Title: Proteome of human cancer cell lines treated with carfilzomib or DMSO, all conditions pooled (rows 1–277 of 8333)

Several human cancer cell lines were exposed for 24 hours either to carfilzomib, at a dose near the concentration that halves proteasome activity in each line, or to DMSO as a solvent control. Carfilzomib is an irreversible inhibitor of the proteasome's chymotrypsin-like activity and is used clinically against multiple myeloma. Blocking the proteasome lets misfolded and short-lived proteins build up, which triggers a heat-shock chaperone response. Whole-cell lysates were digested with LysC and then trypsin and analysed by label-free mass spectrometry, and this page pools all lines and both treatments.

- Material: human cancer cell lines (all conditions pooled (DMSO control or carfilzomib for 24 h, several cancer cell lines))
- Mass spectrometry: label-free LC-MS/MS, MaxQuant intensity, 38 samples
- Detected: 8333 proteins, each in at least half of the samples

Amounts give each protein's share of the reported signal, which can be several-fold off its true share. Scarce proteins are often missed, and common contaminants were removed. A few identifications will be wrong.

gene,protein name,share (%)
ACTG1,"Actin, cytoplasmic 2",1.5
HSP90AB1,Heat shock protein HSP 90-beta,1.1
EEF1A1/EEF1A1P5,Elongation factor 1-alpha 1,1.1
HSPD1,"60 kDa heat shock protein, mitochondrial",0.88
H4C1,Histone H4,0.78
PKM,Pyruvate kinase PKM,0.76
ENO1,Alpha-enolase,0.75
H3C15,Histone H3.2,0.73
TUBA1B,Tubulin alpha-1B chain,0.73
TUBB4B,Tubulin beta-4B chain,0.69
KRT8,"Keratin, type II cytoskeletal 8",0.68
KRT18,"Keratin, type I cytoskeletal 18",0.68
GAPDH,Glyceraldehyde-3-phosphate dehydrogenase,0.63
HSPA8,Heat shock cognate 71 kDa protein,0.62
EEF2,Elongation factor 2,0.58
VIM,Vimentin,0.56
MYH9,Myosin-9,0.55
AHNAK,Neuroblast differentiation-associated protein AHNAK,0.55
HSP90B1,Endoplasmin,0.54
HSPA5,Endoplasmic reticulum chaperone BiP,0.51
PRKDC,DNA-dependent protein kinase catalytic subunit,0.47
HSP90AA1,Heat shock protein HSP 90-alpha,0.45
H2BC4/H2BC12/H2BC12L,Histone H2B type 1-C/E/F/G/I,0.44
H2AC11/H2AJ/H2AC14/…,Histone H2A type 1,0.41
ATP5F1B,"ATP synthase F(1) complex subunit beta, mitochondrial",0.41
HSPA9,"Stress-70 protein, mitochondrial",0.4
HSPA1B/HSPA1A,Heat shock 70 kDa protein 1B,0.38
CLTC,Clathrin heavy chain 1,0.37
PGK1,Phosphoglycerate kinase 1,0.36
PLEC,Plectin,0.36
FASN,Fatty acid synthase,0.36
ALDOA,Fructose-bisphosphate aldolase A,0.35
ANXA2/ANXA2P2,Annexin A2,0.35
GANAB,Neutral alpha-glucosidase AB,0.35
LDHA,L-lactate dehydrogenase A chain,0.34
P4HB,Protein disulfide-isomerase,0.32
CALR,Calreticulin,0.32
NPM1,Nucleophosmin,0.32
HNRNPA2B1,Heterogeneous nuclear ribonucleoproteins A2/B1,0.32
ACTN4,Alpha-actinin-4,0.31
DYNC1H1,Cytoplasmic dynein 1 heavy chain 1,0.31
PPIA,Peptidyl-prolyl cis-trans isomerase A,0.31
NCL,Nucleolin,0.3
SLC25A5,ADP/ATP translocase 2,0.3
HNRNPA1,Heterogeneous nuclear ribonucleoprotein A1,0.29
HNRNPU,Heterogeneous nuclear ribonucleoprotein U,0.29
EIF4A1,Eukaryotic initiation factor 4A-I,0.29
CANX,Calnexin,0.28
PDIA4,Protein disulfide-isomerase A4,0.28
RPS27A,Ubiquitin-ribosomal protein eS31 fusion protein,0.27
LRPPRC,"Leucine-rich PPR motif-containing protein, mitochondrial",0.26
LMNA,Prelamin-A/C,0.26
FLNA,Filamin-A,0.26
LDHB,L-lactate dehydrogenase B chain,0.26
NME2,Nucleoside diphosphate kinase B,0.25
TPI1,Triosephosphate isomerase,0.25
PDIA3,Protein disulfide-isomerase A3,0.25
ATP5F1A,"ATP synthase F(1) complex subunit alpha, mitochondrial",0.25
CFL1,Cofilin-1,0.24
MDH2,"Malate dehydrogenase, mitochondrial",0.24
PRDX1,Peroxiredoxin-1,0.23
CSE1L,Exportin-2,0.23
VCP,Transitional endoplasmic reticulum ATPase,0.23
PPIB,Peptidyl-prolyl cis-trans isomerase B,0.22
EEF1G,Elongation factor 1-gamma,0.22
DHX9,ATP-dependent RNA helicase A,0.22
HNRNPM,Heterogeneous nuclear ribonucleoprotein M,0.21
RPS4X,"Small ribosomal subunit protein eS4, X isoform",0.21
XRCC5,X-ray repair cross-complementing protein 5,0.21
TKT,Transketolase,0.21
YWHAZ,14-3-3 protein zeta/delta,0.2
RPN1,Dolichyl-diphosphooligosaccharide--protein glycosyltransferase subunit 1,0.2
HNRNPK,Heterogeneous nuclear ribonucleoprotein K,0.2
TXNDC5,Thioredoxin domain-containing protein 5,0.19
PFN1,Profilin-1,0.19
FLNB,Filamin-B,0.19
H1-2,Histone H1.2,0.19
PHB1,Prohibitin 1,0.19
RPS3A,Small ribosomal subunit protein eS1,0.19
RPL3,Large ribosomal subunit protein uL3,0.19
CCT2,T-complex protein 1 subunit beta,0.19
RPS3,Small ribosomal subunit protein uS3,0.18
RPL4,Large ribosomal subunit protein uL4,0.18
GPI,Glucose-6-phosphate isomerase,0.18
CCT8,T-complex protein 1 subunit theta,0.17
VARS1,Valine--tRNA ligase,0.17
YWHAE,14-3-3 protein epsilon,0.17
PRDX6,Peroxiredoxin-6,0.17
TUFM,"Elongation factor Tu, mitochondrial",0.17
RACK1,Small ribosomal subunit protein RACK1,0.17
PHB2,Prohibitin-2,0.17
CCT3,T-complex protein 1 subunit gamma,0.17
VDAC1,Non-selective voltage-gated ion channel VDAC1,0.17
EIF3A,Eukaryotic translation initiation factor 3 subunit A,0.16
SND1,Staphylococcal nuclease domain-containing protein 1,0.16
PGAM1,Phosphoglycerate mutase 1,0.16
RAN,GTP-binding nuclear protein Ran,0.16
XRCC6,X-ray repair cross-complementing protein 6,0.16
STIP1,Stress-induced-phosphoprotein 1,0.16
RPL18,Large ribosomal subunit protein eL18,0.16
UBA1,Ubiquitin-like modifier-activating enzyme 1,0.15
EZR,Ezrin,0.15
CCT6A,T-complex protein 1 subunit zeta,0.15
PABPC1/PABPC3,Polyadenylate-binding protein 1,0.15
RPL15,Large ribosomal subunit protein eL15,0.15
HNRNPH1,Heterogeneous nuclear ribonucleoprotein H,0.15
TCP1,T-complex protein 1 subunit alpha,0.15
EPRS1,Bifunctional glutamate/proline--tRNA ligase,0.15
GCN1,Stalled ribosome sensor GCN1,0.15
TUBB,Tubulin beta chain,0.15
CCT5,T-complex protein 1 subunit epsilon,0.15
CCT4,T-complex protein 1 subunit delta,0.15
ARF1/ARF3,ADP-ribosylation factor 1,0.14
HNRNPA3,Heterogeneous nuclear ribonucleoprotein A3,0.14
RPS9,Small ribosomal subunit protein uS4,0.14
KPNB1,Importin subunit beta-1,0.14
RPN2,Dolichyl-diphosphooligosaccharide--protein glycosyltransferase subunit 2,0.14
RPL7,Large ribosomal subunit protein uL30,0.14
RPLP0,Large ribosomal subunit protein uL10,0.14
CLIC1,Chloride intracellular channel protein 1,0.14
PRPF8,Pre-mRNA-processing-splicing factor 8,0.14
SYNCRIP,Heterogeneous nuclear ribonucleoprotein Q,0.14
PA2G4,Proliferation-associated protein 2G4,0.14
ILF3,Interleukin enhancer-binding factor 3,0.13
SNRNP200,U5 small nuclear ribonucleoprotein 200 kDa helicase,0.13
HSPB1,Heat shock protein beta-1,0.13
LMNB1,Lamin-B1,0.13
RPS2,Small ribosomal subunit protein uS5,0.13
PTBP1,Polypyrimidine tract-binding protein 1,0.13
ATP2A2,Sarcoplasmic/endoplasmic reticulum calcium ATPase 2,0.13
RPL13,Large ribosomal subunit protein eL13,0.13
RPL7A,Large ribosomal subunit protein eL8,0.13
PARP1,Poly [ADP-ribose] polymerase 1,0.13
HYOU1,Hypoxia up-regulated protein 1,0.13
TAGLN2,Transgelin-2,0.13
ACTC1/ACTA1/ACTA2/…,"Actin, alpha cardiac muscle 1",0.13
EIF5A/EIF5AL1,Eukaryotic translation initiation factor 5A-1,0.13
HNRNPL,Heterogeneous nuclear ribonucleoprotein L,0.13
AHCY,Adenosylhomocysteinase,0.13
PRKCSH,Glucosidase 2 subunit beta,0.12
HNRNPC,Heterogeneous nuclear ribonucleoproteins C1/C2,0.12
SFPQ,"Splicing factor, proline- and glutamine-rich",0.12
YWHAG,14-3-3 protein gamma,0.12
RPS8,Small ribosomal subunit protein eS8,0.12
IQGAP1,Ras GTPase-activating-like protein IQGAP1,0.12
TALDO1,Transaldolase,0.12
CCT7,T-complex protein 1 subunit eta,0.12
SPTAN1,"Spectrin alpha chain, non-erythrocytic 1",0.12
RPL8,Large ribosomal subunit protein uL2,0.12
PDIA6,Protein disulfide-isomerase A6,0.12
GOT2,"Aspartate aminotransferase, mitochondrial",0.12
HADHA,"Trifunctional enzyme subunit alpha, mitochondrial",0.12
IARS1,"Isoleucine--tRNA ligase, cytoplasmic",0.12
ANXA5,Annexin A5,0.11
MOB4,MOB-like protein phocein,0.11
RPL6,Large ribosomal subunit protein eL6,0.11
KRT19,"Keratin, type I cytoskeletal 19",0.11
GDI2,Rab GDP dissociation inhibitor beta,0.11
S100A11,Protein S100-A11,0.11
SET,Protein SET,0.11
EEF1D,Elongation factor 1-delta,0.11
RPSA,Small ribosomal subunit protein uS2,0.11
RPS6,Small ribosomal subunit protein eS6,0.11
COPA,Coatomer subunit alpha,0.11
DDX39B,Spliceosome RNA helicase DDX39B,0.11
HSPA4,Heat shock 70 kDa protein 4,0.11
DDX21,Nucleolar RNA helicase 2,0.1
DDX5,Probable ATP-dependent RNA helicase DDX5,0.1
CAP1,Adenylyl cyclase-associated protein 1,0.1
HNRNPD,Heterogeneous nuclear ribonucleoprotein D0,0.1
HNRNPA0,Heterogeneous nuclear ribonucleoprotein A0,0.1
HSPE1,"10 kDa heat shock protein, mitochondrial",0.1
ACLY,ATP-citrate synthase,0.1
AARS1,"Alanine--tRNA ligase, cytoplasmic",0.1
SRSF1,Serine/arginine-rich splicing factor 1,0.099
VDAC2,Non-selective voltage-gated ion channel VDAC2,0.099
DARS1,"Aspartate--tRNA ligase, cytoplasmic",0.097
IMPDH2,Inosine-5'-monophosphate dehydrogenase 2,0.096
SLC25A3,Solute carrier family 25 member 3,0.096
LGALS1,Galectin-1,0.096
GSTP1,Glutathione S-transferase P,0.095
CALM1,Calmodulin,0.095
RARS1,"Arginine--tRNA ligase, cytoplasmic",0.095
PSME1,Proteasome activator complex subunit 1,0.094
SERBP1,SERPINE1 mRNA-binding protein 1,0.093
SPTBN1,"Spectrin beta chain, non-erythrocytic 1",0.093
SF3B1,Splicing factor 3B subunit 1,0.092
ATP1A1,Sodium/potassium-transporting ATPase subunit alpha-1,0.092
PFKP,"ATP-dependent 6-phosphofructokinase, platelet type",0.092
RPS18,Small ribosomal subunit protein uS13,0.091
RPS16,Small ribosomal subunit protein uS9,0.09
PSMD2,26S proteasome non-ATPase regulatory subunit 2,0.089
TRAP1,"Heat shock protein 75 kDa, mitochondrial",0.089
CS,"Citrate synthase, mitochondrial",0.089
ATIC,Bifunctional purine biosynthesis protein ATIC,0.089
RPS11,Small ribosomal subunit protein uS17,0.088
RPS7,Small ribosomal subunit protein eS7,0.088
S100A6,Protein S100-A6,0.088
HMGB1,High mobility group protein B1,0.088
ILF2,Interleukin enhancer-binding factor 2,0.088
EIF2S3/EIF2S3B,Eukaryotic translation initiation factor 2 subunit 3,0.087
TFRC,Transferrin receptor protein 1,0.087
TRIM28,Transcription intermediary factor 1-beta,0.086
YWHAQ,14-3-3 protein theta,0.086
STT3A,Dolichyl-diphosphooligosaccharide--protein glycosyltransferase subunit STT3A,0.086
YARS1,"Tyrosine--tRNA ligase, cytoplasmic",0.086
GARS1,Glycine--tRNA ligase,0.085
EIF4A3,Eukaryotic initiation factor 4A-III,0.085
CAND1,Cullin-associated NEDD8-dissociated protein 1,0.085
IMMT,MICOS complex subunit MIC60,0.085
YWHAB,14-3-3 protein beta/alpha,0.085
RPLP2,Large ribosomal subunit protein P2,0.085
ANP32A,Acidic leucine-rich nuclear phosphoprotein 32 family member A,0.085
YBX1,Y-box-binding protein 1,0.084
XPO1,Exportin-1,0.084
PSMD3,26S proteasome non-ATPase regulatory subunit 3,0.084
MCM2,DNA replication licensing factor MCM2,0.083
MCM7,DNA replication licensing factor MCM7,0.083
RAB1B,Ras-related protein Rab-1B,0.083
RPL26,Large ribosomal subunit protein uL24,0.082
SSB,Lupus La protein,0.082
PCBP1,Poly(rC)-binding protein 1,0.082
EIF4G1,Eukaryotic translation initiation factor 4 gamma 1,0.082
TOP1,DNA topoisomerase 1,0.082
TLN1,Talin-1,0.082
DHX15,ATP-dependent RNA helicase DHX15,0.082
NARS1,"Asparagine--tRNA ligase, cytoplasmic",0.082
RPL13A,Large ribosomal subunit protein uL13,0.081
RAB11B/RAB11A,Ras-related protein Rab-11B,0.081
HSPH1,Heat shock protein 105 kDa,0.08
MATR3,Matrin-3,0.08
RPS20,Small ribosomal subunit protein uS10,0.08
RPL10A,Large ribosomal subunit protein uL1,0.079
TARS1,"Threonine--tRNA ligase 1, cytoplasmic",0.079
MTHFD1,"C-1-tetrahydrofolate synthase, cytoplasmic",0.079
RPS5,Small ribosomal subunit protein uS7,0.078
RPL10/RPL10L,Large ribosomal subunit protein uL16,0.078
SF3B3,Splicing factor 3B subunit 3,0.078
GLUD1/GLUD2,"Glutamate dehydrogenase 1, mitochondrial",0.078
RUVBL2,RuvB-like 2,0.078
ACTN1,Alpha-actinin-1,0.077
MCM6,DNA replication licensing factor MCM6,0.077
LMAN1,Protein ERGIC-53,0.076
DDB1,DNA damage-binding protein 1,0.076
PSMA7,Proteasome subunit alpha type-7,0.076
ESYT1,Extended synaptotagmin-1,0.076
RPS13,Small ribosomal subunit protein uS15,0.076
RUVBL1,RuvB-like 1,0.076
DDOST,Dolichyl-diphosphooligosaccharide--protein glycosyltransferase 48 kDa subunit,0.075
ACADVL,"Very long-chain specific acyl-CoA dehydrogenase, mitochondrial",0.075
MARS1,"Methionine--tRNA ligase, cytoplasmic",0.074
MSN,Moesin,0.074
CORO1A,Coronin-1A,0.074
EFTUD2,116 kDa U5 small nuclear ribonucleoprotein component,0.074
HNRNPAB,Heterogeneous nuclear ribonucleoprotein A/B,0.073
RPS19,Small ribosomal subunit protein eS19,0.073
LARS1,"Leucine--tRNA ligase, cytoplasmic",0.073
RPS15A,Small ribosomal subunit protein uS8,0.073
COPB1,Coatomer subunit beta,0.073
ANXA1,Annexin A1,0.073
SHMT2,"Serine hydroxymethyltransferase, mitochondrial",0.073
HNRNPR,Heterogeneous nuclear ribonucleoprotein R,0.072
EIF3B,Eukaryotic translation initiation factor 3 subunit B,0.071
BCAP31,B-cell receptor-associated protein 31,0.071
MYBBP1A,Myb-binding protein 1A,0.071
MCM5,DNA replication licensing factor MCM5,0.071
NOP56,Nucleolar protein 56,0.071
CAD,Multifunctional protein CAD,0.071
PSMD11,26S proteasome non-ATPase regulatory subunit 11,0.071
PRDX5,"Peroxiredoxin-5, mitochondrial",0.07
SUPT16H,FACT complex subunit SPT16,0.07
RPS12,Small ribosomal subunit protein eS12,0.07
UBR4,E3 ubiquitin-protein ligase UBR4,0.07
YBX3,Y-box-binding protein 3,0.069
PGD,"6-phosphogluconate dehydrogenase, decarboxylating",0.069
COPB2,Coatomer subunit beta',0.069
RPL11,Large ribosomal subunit protein uL5,0.069

The most abundant proteins are the usual mainstays of cultured cells: cytoplasmic actin, tubulins, translation elongation factors, glycolytic enzymes such as enolase, pyruvate kinase and GAPDH, and histones. Chaperones also rank high, including HSP90, HSPA8 and the stress-inducible HSP70 (HSPA1A/HSPA1B). Because half the samples received a proteasome inhibitor, which induces these chaperones, their pooled levels may overstate those in untreated cells. Keratins 8 and 18 alongside vimentin may reflect a mix of epithelial and more mesenchymal lines, or co-expression within the same cells.